## Glycine max GSTU30 (glutathione transferase)

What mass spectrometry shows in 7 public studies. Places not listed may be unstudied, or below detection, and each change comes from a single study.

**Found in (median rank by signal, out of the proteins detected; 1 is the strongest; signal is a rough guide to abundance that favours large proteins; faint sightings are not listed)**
• root | no. 230 of 5500 (1 study)
• leaf | no. 280 of 1800 (4 studies, 94 to 320)
• leaf (Glycine max with Tetranychus urticae) | no. 330 of 840 (1 study)
• radicle | no. 750 of 3100 (1 study)
• alternative protein food | no. 2800 of 4300 (1 study)

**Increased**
• low phosphate vs high phosphate — first trifoliate leaves of soybean (Williams 82) seedlings grown hydroponically — 1.8-fold (n=3)